**vars1, Valine--tRNA ligase in Xenopus tropicalis**

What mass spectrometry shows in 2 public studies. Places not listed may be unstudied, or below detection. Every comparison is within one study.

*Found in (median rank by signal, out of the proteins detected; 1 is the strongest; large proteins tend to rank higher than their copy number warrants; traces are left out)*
* stratum corneum [#110 of 290 (1 study)]
* back skin [#900 of 2100 (1 study)]
* toe tip with claw [#1000 of 2100 (1 study)]
* toe tip [#1000 of 2300 (1 study)]